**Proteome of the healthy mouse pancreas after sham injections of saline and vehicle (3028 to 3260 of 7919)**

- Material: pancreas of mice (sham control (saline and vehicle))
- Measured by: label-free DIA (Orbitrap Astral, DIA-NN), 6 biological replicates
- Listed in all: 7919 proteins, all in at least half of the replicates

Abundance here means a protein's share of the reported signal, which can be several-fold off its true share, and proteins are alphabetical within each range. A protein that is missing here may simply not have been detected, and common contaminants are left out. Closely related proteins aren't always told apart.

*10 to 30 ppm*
{"Gene": "Aagab", "Name": "Alpha- and gamma-adaptin-binding protein p34"}
{"Gene": "Abcd3", "Name": "ATP-binding cassette sub-family D member 3"}
{"Gene": "Acot2", "Name": "Acyl-coenzyme A thioesterase 2, mitochondrial"}
{"Gene": "Agap3", "Name": "Arf-GAP with GTPase, ANK repeat and PH domain-containing protein 3"}
{"Gene": "Ago2", "Name": "Protein argonaute-2"}
{"Gene": "Agpat1", "Name": "1-acyl-sn-glycerol-3-phosphate acyltransferase alpha"}
{"Gene": "Akr1b10", "Name": "aldose reductase"}
{"Gene": "Apoa2", "Name": "Apolipoprotein A-II"}
{"Gene": "Araf", "Name": "Serine/threonine-protein kinase A-Raf"}
{"Gene": "Arfgef1", "Name": "Brefeldin A-inhibited guanine nucleotide-exchange protein 1"}
{"Gene": "Arhgef1", "Name": "Rho guanine nucleotide exchange factor 1"}
{"Gene": "Arhgef10l", "Name": "Rho guanine nucleotide exchange factor 10-like protein"}
{"Gene": "Arhgef12", "Name": "Rho guanine nucleotide exchange factor 12"}
{"Gene": "Arhgef16", "Name": "Rho guanine nucleotide exchange factor 16"}
{"Gene": "Ascc1", "Name": "Activating signal cointegrator 1 complex subunit 1"}
{"Gene": "Aspscr1", "Name": "Tether containing UBX domain for GLUT4"}
{"Gene": "Atf1", "Name": "Cyclic AMP-dependent transcription factor ATF-1"}
{"Gene": "Atp6ap1", "Name": "V-type proton ATPase subunit S1"}
{"Gene": "Atp6v0a2", "Name": "V-type proton ATPase 116 kDa subunit a 2"}
{"Gene": "Atp6v1f", "Name": "V-type proton ATPase subunit F"}
{"Gene": "B4galt1", "Name": "Beta-1,4-galactosyltransferase 1"}
{"Gene": "Bclaf1", "Name": "Bcl-2-associated transcription factor 1"}
{"Gene": "Bltp2", "Name": "Bridge-like lipid transfer protein family member 2"}
{"Gene": "Bola3", "Name": "BolA-like protein 3"}
{"Gene": "Bysl", "Name": "Bystin"}
{"Gene": "Carmil1", "Name": "F-actin-uncapping protein LRRC16A"}
{"Gene": "Casc3", "Name": "Protein CASC3"}
{"Gene": "Cbx5", "Name": "Chromobox protein homolog 5"}
{"Gene": "Ccdc22", "Name": "Coiled-coil domain-containing protein 22"}
{"Gene": "Ccdc9", "Name": "Coiled-coil domain-containing protein 9"}
{"Gene": "Cd81", "Name": "CD81 antigen"}
{"Gene": "Cdk18", "Name": "Cyclin-dependent kinase 18"}
{"Gene": "Cert1", "Name": "Ceramide transfer protein"}
{"Gene": "Cetn2", "Name": "Centrin-2"}
{"Gene": "Chd4", "Name": "Chromodomain-helicase-DNA-binding protein 4"}
{"Gene": "Chmp6", "Name": "Charged multivesicular body protein 6"}
{"Gene": "Chrac1", "Name": "Chromatin accessibility complex protein 1"}
{"Gene": "Chtop", "Name": "Chromatin target of PRMT1 protein"}
{"Gene": "Clec3b", "Name": "Tetranectin"}
{"Gene": "Cmpk2", "Name": "UMP-CMP kinase 2, mitochondrial"}
{"Gene": "Cmtm4", "Name": "CKLF-like MARVEL transmembrane domain-containing protein 4"}
{"Gene": "Commd4", "Name": "COMM domain-containing protein 4"}
{"Gene": "Cpq", "Name": "Carboxypeptidase Q"}
{"Gene": "Crat", "Name": "Carnitine O-acetyltransferase"}
{"Gene": "Ctsh", "Name": "Pro-cathepsin H"}
{"Gene": "Cul4b", "Name": "Cullin-4B"}
{"Gene": "Cyfip2", "Name": "Cytoplasmic FMR1-interacting protein 2"}
{"Gene": "Ddc", "Name": "Aromatic-L-amino-acid decarboxylase"}
{"Gene": "Ddx18", "Name": "ATP-dependent RNA helicase DDX18"}
{"Gene": "Ddx46", "Name": "Probable ATP-dependent RNA helicase DDX46"}
{"Gene": "Dennd1b", "Name": "DENN domain-containing protein 1B"}
{"Gene": "Dguok", "Name": "Deoxyguanosine kinase, mitochondrial"}
{"Gene": "Dhx38", "Name": "Pre-mRNA-splicing factor ATP-dependent RNA helicase PRP16"}
{"Gene": "Dis3", "Name": "Exosome complex exonuclease RRP44"}
{"Gene": "Dis3l", "Name": "DIS3-like exonuclease 1"}
{"Gene": "Dmap1", "Name": "DNA methyltransferase 1-associated protein 1"}
{"Gene": "Dnajb6", "Name": "DnaJ homolog subfamily B member 6"}
{"Gene": "Dpagt1", "Name": "UDP-N-acetylglucosamine--dolichyl-phosphate N-acetylglucosaminephosphotransferase"}
{"Gene": "Dpp4", "Name": "Dipeptidyl peptidase 4"}
{"Gene": "Dynlt1", "Name": "Dynein light chain Tctex-type 1"}
{"Gene": "Ears2", "Name": "Nondiscriminating glutamyl-tRNA synthetase EARS2, mitochondrial"}
{"Gene": "Ebna1bp2", "Name": "Probable rRNA-processing protein EBP2"}
{"Gene": "Eefsec", "Name": "Selenocysteine-specific elongation factor"}
{"Gene": "Eif2d", "Name": "Eukaryotic translation initiation factor 2D"}
{"Gene": "Eif4e2", "Name": "Eukaryotic translation initiation factor 4E type 2"}
{"Gene": "Eml4", "Name": "Echinoderm microtubule-associated protein-like 4"}
{"Gene": "Eogt", "Name": "EGF domain-specific O-linked N-acetylglucosamine transferase"}
{"Gene": "Epb41l1", "Name": "Band 4.1-like protein 1"}
{"Gene": "Epc1", "Name": "Enhancer of polycomb homolog 1"}
{"Gene": "Exoc5", "Name": "Exocyst complex component 5"}
{"Gene": "Fadd", "Name": "FAS-associated death domain protein"}
{"Gene": "Fam50a", "Name": "Protein FAM50A"}
{"Gene": "Fetub", "Name": "Fetuin-B"}
{"Gene": "Fhl1", "Name": "Four and a half LIM domains protein 1"}
{"Gene": "Frk", "Name": "Tyrosine-protein kinase FRK"}
{"Gene": "Gadd45gip1", "Name": "Large ribosomal subunit protein mL64"}
{"Gene": "Galns", "Name": "N-acetylgalactosamine-6-sulfatase"}
{"Gene": "Galnt3", "Name": "Polypeptide N-acetylgalactosaminyltransferase 3"}
{"Gene": "Gemin5", "Name": "Gem-associated protein 5"}
{"Gene": "Ggact", "Name": "Gamma-glutamylaminecyclotransferase"}
{"Gene": "Gk", "Name": "Glycerol kinase"}
{"Gene": "Glyr1", "Name": "Cytokine-like nuclear factor N-PAC"}
{"Gene": "Golm1", "Name": "Golgi membrane protein 1"}
{"Gene": "Gorasp1", "Name": "Golgi reassembly-stacking protein 1"}
{"Gene": "Gpalpp1", "Name": "GPALPP motifs-containing protein 1"}
{"Gene": "Gripap1", "Name": "GRIP1-associated protein 1"}
{"Gene": "Gtf2f2", "Name": "General transcription factor IIF subunit 2"}
{"Gene": "Gtpbp4", "Name": "GTP-binding protein 4"}
{"Gene": "Gys1", "Name": "Glycogen [starch] synthase, muscle"}
{"Gene": "H6pd", "Name": "GDH/6PGL endoplasmic bifunctional protein"}
{"Gene": "Hcfc1", "Name": "Host cell factor 1"}
{"Gene": "Hdac6", "Name": "Protein deacetylase HDAC6"}
{"Gene": "Heatr3", "Name": "HEAT repeat-containing protein 3"}
{"Gene": "Higd1a", "Name": "HIG1 domain family member 1A, mitochondrial"}
{"Gene": "Hk3", "Name": "Hexokinase-3"}
{"Gene": "Hmbs", "Name": "Porphobilinogen deaminase"}
{"Gene": "Hnrnpdl", "Name": "Heterogeneous nuclear ribonucleoprotein D-like"}
{"Gene": "Homer2", "Name": "Homer protein homolog 2"}
{"Gene": "Hsd17b4", "Name": "Peroxisomal multifunctional enzyme type 2"}
{"Gene": "Hspa4l", "Name": "Heat shock 70 kDa protein 4L"}
{"Gene": "Htt", "Name": "Huntingtin"}
{"Gene": "Ifi30", "Name": "Gamma-interferon-inducible lysosomal thiol reductase"}
{"Gene": "Igha", "Name": "Immunoglobulin heavy constant alpha"}
{"Gene": "Ighg2c", "Name": "Immunoglobulin heavy constant gamma 2C"}
{"Gene": "Itga1", "Name": "Integrin alpha-1"}
{"Gene": "Itga3", "Name": "Integrin alpha-3"}
{"Gene": "Itih1", "Name": "Inter-alpha-trypsin inhibitor heavy chain H1"}
{"Gene": "Kcmf1", "Name": "E3 ubiquitin-protein ligase KCMF1"}
{"Gene": "Kdm1a", "Name": "Lysine-specific histone demethylase 1A"}
{"Gene": "Khdc4", "Name": "KH homology domain-containing protein 4"}
{"Gene": "Kti12", "Name": "Protein KTI12 homolog"}
{"Gene": "Lage3", "Name": "EKC/KEOPS complex subunit Lage3"}
{"Gene": "Larp4b", "Name": "La-related protein 4B"}
{"Gene": "Limk2", "Name": "LIM domain kinase 2"}
{"Gene": "Lmbrd2", "Name": "G-protein coupled receptor-associated protein LMBRD2"}
{"Gene": "Lmo7", "Name": "LIM domain only 7"}
{"Gene": "Lonp2", "Name": "Lon protease homolog 2, peroxisomal"}
{"Gene": "Lpl", "Name": "Lipoprotein lipase"}
{"Gene": "Lrrc57", "Name": "Leucine-rich repeat-containing protein 57"}
{"Gene": "Lyz2", "Name": "Lysozyme C-2"}
{"Gene": "Man1a2", "Name": "Mannosyl-oligosaccharide 1,2-alpha-mannosidase IB"}
{"Gene": "Mfap2", "Name": "Microfibrillar-associated protein 2"}
{"Gene": "Mindy3", "Name": "Ubiquitin carboxyl-terminal hydrolase MINDY-3"}
{"Gene": "Mpp1", "Name": "55 kDa erythrocyte membrane protein"}
{"Gene": "Mrps30", "Name": "Large ribosomal subunit protein mL65"}
{"Gene": "Mtmr9", "Name": "Myotubularin-related protein 9"}
{"Gene": "Mtor", "Name": "Serine/threonine-protein kinase mTOR"}
{"Gene": "Nat10", "Name": "RNA cytidine acetyltransferase"}
{"Gene": "Nck1", "Name": "SH2/SH3 adapter protein Nck1"}
{"Gene": "Ndrg3", "Name": "Protein NDRG3"}
{"Gene": "Ndufaf3", "Name": "NADH dehydrogenase [ubiquinone] 1 alpha subcomplex assembly factor 3"}
{"Gene": "Nfx1", "Name": "Transcriptional repressor NF-X1"}
{"Gene": "Nup155", "Name": "Nuclear pore complex protein Nup155"}
{"Gene": "Nup188", "Name": "Nucleoporin NUP188"}
{"Gene": "Nup210", "Name": "Nuclear pore membrane glycoprotein 210"}
{"Gene": "Nup214", "Name": "Nuclear pore complex protein Nup214"}
{"Gene": "Nup54", "Name": "Nuclear pore complex protein Nup54"}
{"Gene": "Obsl1", "Name": "Obscurin-like protein 1"}
{"Gene": "P33monox", "Name": "Putative monooxygenase p33MONOX"}
{"Gene": "Pafah1b3", "Name": "Platelet-activating factor acetylhydrolase IB subunit alpha1"}
{"Gene": "Pard3", "Name": "Partitioning defective 3 homolog"}
{"Gene": "Phka2", "Name": "Phosphorylase b kinase regulatory subunit alpha, liver isoform"}
{"Gene": "Plaat3", "Name": "Phospholipase A and acyltransferase 3"}
{"Gene": "Plcg2", "Name": "1-phosphatidylinositol 4,5-bisphosphate phosphodiesterase gamma-2"}
{"Gene": "Pls1", "Name": "Plastin-1"}
{"Gene": "Plxnb2", "Name": "Plexin-B2"}
{"Gene": "Pnkp", "Name": "Bifunctional polynucleotide phosphatase/kinase"}
{"Gene": "Podxl", "Name": "Podocalyxin"}
{"Gene": "Pon2", "Name": "Serum paraoxonase/arylesterase 2"}
{"Gene": "Ppm1g", "Name": "Protein phosphatase 1G"}
{"Gene": "Ppox", "Name": "Protoporphyrinogen oxidase"}
{"Gene": "Ppp1cc", "Name": "Serine/threonine-protein phosphatase PP1-gamma catalytic subunit"}
{"Gene": "Ppp1r12a", "Name": "Protein phosphatase 1 regulatory subunit 12A"}
{"Gene": "Ppp1r1b", "Name": "Protein phosphatase 1 regulatory subunit 1B"}
{"Gene": "Ppp2r5d", "Name": "Serine/threonine-protein phosphatase 2A 56 kDa regulatory subunit"}
{"Gene": "Prkag1", "Name": "5'-AMP-activated protein kinase subunit gamma-1"}
{"Gene": "Psmf1", "Name": "Proteasome inhibitor PI31 subunit"}
{"Gene": "Ptrhd1", "Name": "Putative peptidyl-tRNA hydrolase PTRHD1"}
{"Gene": "Pttg1ip", "Name": "Pituitary tumor-transforming gene 1 protein-interacting protein"}
{"Gene": "Pxn", "Name": "Paxillin"}
{"Gene": "Q922M7", "Name": "Ashwin"}
{"Gene": "Rab3gap2", "Name": "Rab3 GTPase-activating protein non-catalytic subunit"}
{"Gene": "Rab4a", "Name": "Ras-related protein Rab-4A"}
{"Gene": "Ranbp3", "Name": "Ran-binding protein 3"}
{"Gene": "Rbsn", "Name": "Rabenosyn-5"}
{"Gene": "Rcc1", "Name": "Regulator of chromosome condensation"}
{"Gene": "Rela", "Name": "Transcription factor p65"}
{"Gene": "Rfk", "Name": "Riboflavin kinase"}
{"Gene": "Rfx1", "Name": "MHC class II regulatory factor RFX1"}
{"Gene": "Rgn", "Name": "Regucalcin"}
{"Gene": "Rnf114", "Name": "E3 ubiquitin-protein ligase RNF114"}
{"Gene": "Rnf25", "Name": "E3 ubiquitin-protein ligase RNF25"}
{"Gene": "Rpp40", "Name": "Ribonuclease P protein subunit p40"}
{"Gene": "Rtn4ip1", "Name": "NAD(P)H oxidoreductase RTN4IP1, mitochondrial"}
{"Gene": "S100a13", "Name": "Protein S100-A13"}
{"Gene": "S100a16", "Name": "Protein S100-A16"}
{"Gene": "S100a8", "Name": "Protein S100-A8"}
{"Gene": "Sae1", "Name": "SUMO-activating enzyme subunit 1"}
{"Gene": "Sart1", "Name": "U4/U6.U5 tri-snRNP-associated protein 1"}
{"Gene": "Scpep1", "Name": "Retinoid-inducible serine carboxypeptidase"}
{"Gene": "Serpinf1", "Name": "Pigment epithelium-derived factor"}
{"Gene": "Sf3a2", "Name": "Splicing factor 3A subunit 2"}
{"Gene": "Sft2d2", "Name": "Vesicle transport protein SFT2B"}
{"Gene": "Shc1", "Name": "SHC-transforming protein 1"}
{"Gene": "Slc16a7", "Name": "Monocarboxylate transporter 2"}
{"Gene": "Slc1a4", "Name": "Neutral amino acid transporter A"}
{"Gene": "Slc25a20", "Name": "Mitochondrial carnitine/acylcarnitine carrier protein"}
{"Gene": "Slc27a1", "Name": "Long-chain fatty acid transport protein 1"}
{"Gene": "Slc39a14", "Name": "Metal cation symporter ZIP14"}
{"Gene": "Smad3", "Name": "Mothers against decapentaplegic homolog 3"}
{"Gene": "Smg8", "Name": "Nonsense-mediated mRNA decay factor SMG8"}
{"Gene": "Smug1", "Name": "Single-strand selective monofunctional uracil DNA glycosylase"}
{"Gene": "Snap47", "Name": "Synaptosomal-associated protein 47"}
{"Gene": "Snapin", "Name": "SNARE-associated protein Snapin"}
{"Gene": "Snw1", "Name": "SNW domain-containing protein 1"}
{"Gene": "Snx18", "Name": "Sorting nexin-18"}
{"Gene": "Stk3", "Name": "Serine/threonine-protein kinase 3"}
{"Gene": "Strip1", "Name": "Striatin-interacting protein 1"}
{"Gene": "Stub1", "Name": "E3 ubiquitin-protein ligase CHIP"}
{"Gene": "Sun1", "Name": "SUN domain-containing protein 1"}
{"Gene": "Syne2", "Name": "Nesprin-2"}
{"Gene": "Tax1bp3", "Name": "Tax1-binding protein 3"}
{"Gene": "Tbc1d9b", "Name": "TBC1 domain family member 9B"}
{"Gene": "Tfrc", "Name": "Transferrin receptor protein 1"}
{"Gene": "Tmem115", "Name": "Transmembrane protein 115"}
{"Gene": "Tmem120a", "Name": "Transmembrane protein 120A"}
{"Gene": "Tmem165", "Name": "Putative divalent cation/proton antiporter TMEM165"}
{"Gene": "Tmem238", "Name": "Transmembrane protein 238"}
{"Gene": "Tmlhe", "Name": "Trimethyllysine dioxygenase, mitochondrial"}
{"Gene": "Tmx3", "Name": "Protein disulfide-isomerase TMX3"}
{"Gene": "Trappc4", "Name": "Trafficking protein particle complex subunit 4"}
{"Gene": "Trappc5", "Name": "Trafficking protein particle complex subunit 5"}
{"Gene": "Trappc6b", "Name": "Trafficking protein particle complex subunit 6B"}
{"Gene": "Trim41", "Name": "E3 ubiquitin-protein ligase TRIM41"}
{"Gene": "Txn2", "Name": "Thioredoxin, mitochondrial"}
{"Gene": "Ube2v2", "Name": "Ubiquitin-conjugating enzyme E2 variant 2"}
{"Gene": "Ubl4a", "Name": "Ubiquitin-like protein 4A"}
{"Gene": "Ublcp1", "Name": "Ubiquitin-like domain-containing CTD phosphatase 1"}
{"Gene": "Urb1", "Name": "Nucleolar pre-ribosomal-associated protein 1"}
{"Gene": "Usp16", "Name": "Ubiquitin carboxyl-terminal hydrolase 16"}
{"Gene": "Vill", "Name": "Villin-like protein"}
{"Gene": "Vps26c", "Name": "Vacuolar protein sorting-associated protein 26C"}
{"Gene": "Vps33a", "Name": "Vacuolar protein sorting-associated protein 33A"}
{"Gene": "Vps33b", "Name": "Vacuolar protein sorting-associated protein 33B"}
{"Gene": "Vps51", "Name": "Vacuolar protein sorting-associated protein 51 homolog"}
{"Gene": "Vti1a", "Name": "Vesicle transport through interaction with t-SNAREs homolog 1A"}
{"Gene": "Washc4", "Name": "WASH complex subunit 4"}
{"Gene": "Wdr43", "Name": "WD repeat-containing protein 43"}
{"Gene": "Wdr5", "Name": "WD repeat-containing protein 5"}
{"Gene": "Xrcc6", "Name": "X-ray repair cross-complementing protein 6"}
{"Gene": "Yme1l1", "Name": "ATP-dependent zinc metalloprotease YME1L1"}
{"Gene": "Zc3hav1", "Name": "Zinc finger CCCH-type antiviral protein 1"}
{"Gene": "Zyx", "Name": "Zyxin"}